# ppk-2 (PIP Kinase) in Caenorhabditis elegans [Q9BL73]

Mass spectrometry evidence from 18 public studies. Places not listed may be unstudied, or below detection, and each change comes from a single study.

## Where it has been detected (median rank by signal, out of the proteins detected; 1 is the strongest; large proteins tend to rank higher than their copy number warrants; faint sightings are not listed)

• dauer larva	#1200 of 3100 (1 study)
• whole organism	#2100 of 4100 (6 studies, 1600 to 2600)
• larva	#1900 of 3300 (1 study)
• young adult	#2500 of 5200 (2 studies, 1500 to 3400)
• whole animal	#2600 of 5000 (3 studies, 1400 to 2900)
• whole body	#2600 of 5100 (4 studies, 2300 to 3200)

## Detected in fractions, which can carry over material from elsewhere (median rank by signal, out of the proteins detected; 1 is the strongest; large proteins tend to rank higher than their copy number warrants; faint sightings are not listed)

• whole-animal lysate, soluble fraction	#900 of 4000 (1 study)

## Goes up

• adult day 10 vs adult day 1, in single whole adult Caenorhabditis elegans worms: 1.9-fold (n=10)
• added Hsp17 vs no added chaperone, in soluble fraction of lysate from non-synchronized hsp-17 deletion Caenorhabditis elegans heated at 37 °C: 1.5-fold (n=4)

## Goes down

• L3 larvae (exiting dauer) vs dauer larvae, in whole daf-2(e1370) mutant Caenorhabditis elegans larvae: 5.1-fold (n=3)